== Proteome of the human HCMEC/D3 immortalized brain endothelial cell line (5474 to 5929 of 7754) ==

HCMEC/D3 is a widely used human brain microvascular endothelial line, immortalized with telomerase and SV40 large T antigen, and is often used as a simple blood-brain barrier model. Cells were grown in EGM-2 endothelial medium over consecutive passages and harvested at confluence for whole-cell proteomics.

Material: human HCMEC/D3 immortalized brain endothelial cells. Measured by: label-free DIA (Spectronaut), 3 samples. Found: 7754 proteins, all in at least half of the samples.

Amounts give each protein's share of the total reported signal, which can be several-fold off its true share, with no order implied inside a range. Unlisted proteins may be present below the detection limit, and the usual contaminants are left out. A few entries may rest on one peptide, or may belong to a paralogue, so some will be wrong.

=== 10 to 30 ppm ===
• ABCB7
• ABCB8
• ABHD16A
• ABHD6
• ACOX3
• ACTR1B
• ACTR8
• ACVR1
• ADGRL4
• ADORA3
• AFG2B
• AGA
• AGRN
• AHCYL2
• AIF1L
• AKT1
• AKTIP
• ALAD
• ALDH1A3
• ALG11
• ALG3
• AMMECR1
• ANAPC13
• ANAPC16
• ANAPC5
• ANKRD52
• ANTXR1
• AOX1
• APBB1
• APCDD1L
• ARB2A
• ARHGAP22
• ARHGAP4
• ARHGEF11
• ARHGEF28
• ARID2
• ASB6
• ASNSD1
• ATG101
• ATG13
• ATG4A
• BCAR3
• BCL2L2
• BDH1
• BOK
• BOLA3
• BORCS6
• C1orf52
• C5orf22
• C6orf47
• CACHD1
• CACNA2D1
• CADPS2
• CAMSAP1
• CAPN7
• CARD11
• CASP2
• CBS
• CCDC134
• CCDC51
• CCDC77
• CCND1
• CDC25B
• CDK13
• CDR2
• CENPK
• CEP192
• CEP250
• CEP78
• CHCHD7
• CHD2
• CHFR
• CHMP1B
• CIAO3
• CLCN7
• CLCNKB
• CLIC3
• CLK3
• CLMP
• COL12A1
• COMTD1
• CSNK1G1
• CTHRC1
• CUTC
• DDX28
• DENND3
• DENND4A
• DNAJC5
• DPH1
• DPP4
• DYM
• DYNC2I2
• E2F4
• EAF2/EAF1
• EEF2K
• ELF1
• ELMOD2
• ELP2
• EXTL2
• FADS3
• FAM133B/FAM133A
• FAM171A1
• FAM234A
• FAM241A
• FAM76B
• FAM83G
• FBXO28
• FCHSD1
• FOXC2
• FPGS
• FPGT
• FSTL1
• FUCA2
• FZD6
• GCLC
• GDAP2
• GDE1
• GJC1
• GLA
• GM2A
• GORASP1
• GSTT1
• GTF2E2
• GUF1
• GUSB
• HDAC4
• HINT3
• HMG20B
• HSCB
• HYI
• IGFBP7
• ITGB4
• KATNA1
• KCTD10
• KIAA1217
• KIF3A
• KLHDC4
• LIX1L
• LMBRD1
• LOX
• LPIN1
• LRRC20
• LRWD1
• LXN
• LY6K
• MADD
• MAF1
• MAGED1
• MAN1A2
• MAPKAPK2
• MARK3
• MBIP
• MBLAC2
• MBTPS2
• MCUR1
• MED11
• MED30
• MED31
• MEF2D
• MEN1
• MET
• MFSD6
• MFSD8
• MGMT
• Mgu
• MIEF1
• MLLT11
• MON2
• MPLKIP
• MROH1
• MRPS5
• MRTFA
• MSRA
• MTFP1
• MTFR2
• MTRES1
• MYO10
• N4BP1
• NAA40
• NABP1/NABP2
• NCAM1
• NDUFAF7
• NDUFC1
• NDUFV3
• NECTIN1
• NIN
• NMES1
• NMRAL1
• NOTCH2
• NR2C2
• NR3C1
• NSMCE1
• OPA3
• ORAI1
• OS9
• OSBP2
• PCF11
• PCIF1
• PGGT1B
• PHLDA2
• PIGG
• PIK3C2B
• PIK3CA
• PJA2
• PKIA
• PLA2G4A
• PLAUR
• PLCD3
• PLEKHA1
• PRPF18
• PRSS37
• PSMB10
• PTGS1
• PTPRE
• PTPRF
• PTPRG
• PTPRJ
• PXMP2
• RAP2A
• RARS2
• RASAL3
• RASIP1
• RBMXL1
• RC3H1
• REPS2
• RMC1
• RMND1
• RMND5A
• RNF113A
• RNF169
• RNLS
• RSBN1L
• RXRA
• RXRB
• RYBP
• SAMD4B
• SAP30
• SASH1
• SDHAF4
• SEC22A
• SEL1L
• SELENOM
• SEPTIN6
• SETD2
• SETDB1
• SFN
• SGMS2
• SGPP1
• SGSH
• SH3RF1
• SIN3B
• SLC12A7
• SLC25A32
• SLC26A11
• SLC27A1
• SLC2A6
• SLC30A6
• SLC39A10
• SLC39A14
• SLC39A6
• SLC7A2
• SLC9A1
• SLFN13
• SLURP2
• SMG7
• SMG9
• SMPD1
• SNIP1
• SNX18
• SOS1
• SOWAHC
• SPRY4
• STEAP1
• STEAP3
• SYF2
• SYT11
• TAF8
• TBPL1
• TBX3
• TCAF2
• TDP2
• TFPI
• TGFBI
• TINAGL1
• TK2
• TLE3
• TLK2
• TMED3
• TMEM164
• TMEM50A
• TMEM65
• TMPPE
• TMTC1
• TNFRSF10A
• TNFRSF10B
• TPRKB
• TRIAP1
• TRMT10A
• TRMU
• TSC22D2
• TSPAN6
• TSPAN9
• TSPYL2
• TTC19
• TTI2
• TULP2
• TVP23C/TVP23B
• UIMC1
• UQCC3
• USF1
• USP28
• USP32
• UTP23
• UTP25
• UVRAG
• VAV3
• VEZT
• VPS37C
• WDR45B
• WDR7
• WDTC1
• XPNPEP3
• XXYLT1
• ZBTB1
• ZC3HAV1L
• ZFAND3
• ZFAND6
• ZFC3H1
• ZNF106
• ZNF143
• ZNF609
• ZNF622
• ZNHIT3
• ZWILCH

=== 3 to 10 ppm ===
• ABCC2
• ABCD1
• ADAM17
• ANGPT2
• ANKRD50
• ANKRD54
• AP5S1
• AP5Z1
• APBA3
• ARHGEF17
• ARL15
• ARVCF
• ATF2
• BANP
• BGN
• BMPR2
• C18orf21
• C19orf47
• CACUL1
• CAPN5
• CCDC97
• CCN1
• CENPX
• CFAP74
• CFLAR
• CFTR
• CHIC2
• COQ5
• CPEB2
• CRYL1
• CSRP2
• CTNNAL1
• CWC22
• DCAKD
• DCBLD2
• DCUN1D3
• DEF6
• DMXL1
• DYRK1A
• EHBP1
• EIF4ENIF1
• ESAM
• FIGNL1
• GABPB1
• GPATCH8
• GRK6
• GULP1
• HAUS2
• HAUS5
• HID1
• ISOC2
• ITFG1
• KCTD9
• KDELR3
• L1RE1
• LETMD1
• LMCD1
• LOXL2
• MAPKAPK3
• MED13L
• MED28
• MGAT4B
• MIF4GD
• MLPH
• MPZL2
• MRPL42
• MT-CO3
• NDUFAF5
• NEK6
• NFKBIE
• NT5C3B
• OARD1
• OSTM1
• PARP2
• PIAS1
• PIP4K2B
• PISD
• PLAT
• PLAU
• PLPP3
• PNMA1
• PRKD3
• PTER
• PXK
• RABGAP1L
• RALGAPB
• RINT1
• RNF167
• ROR1
• RPP25
• RSPRY1
• SCD5
• SDF2
• SDHD
• SELENON
• SESN2
• SFXN4
• SHFL
• SIPA1L1
• SLC27A3
• SMARCAL1
• SPTY2D1
• SSH3
• STK38L
• SUDS3
• SURF2
• TADA2B
• TAF4
• TONSL
• TPST2
• TRAPPC13
• TRIM44
• TSC22D3
• TSR3
• TUBGCP5
• TUBGCP6
• TXNIP
• WDR45
• ZFAND1
• ZNF687
• ZNF800
• ZYG11B